Title: VIT_16s0022g02320 – phosphoglucomutase (alpha-D-glucose-1,6-bisphosphate-dependent), Vitis vinifera [D7T1T9]

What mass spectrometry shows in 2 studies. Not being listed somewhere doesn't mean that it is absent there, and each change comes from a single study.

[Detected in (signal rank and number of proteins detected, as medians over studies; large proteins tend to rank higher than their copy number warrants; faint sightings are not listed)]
• leaf (Vitis vinifera with Grapevine red blotch virus) — #210 of 3000 (1 study)
• leaf — #210 of 2900 (1 study)
• young leaf — #280 of 2400 (1 study)
• young leaf (Vitis vinifera with Grapevine red blotch virus) — #310 of 2400 (1 study)
• leaf petiole (Vitis vinifera with Grapevine red blotch virus) — #1100 of 4000 (1 study)
• leaf petiole — #1200 of 3900 (1 study)

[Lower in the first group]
• berry mesocarp of Niagara Rosada grapevine; veraison vs pre-veraison: 2.8-fold (n=3)
• berry mesocarp of Niagara Rosada grapevine; post-veraison vs pre-veraison: 8.9-fold (n=3)
• berry mesocarp of Niagara Rosada grapevine; post-veraison vs veraison: 3.1-fold (n=3)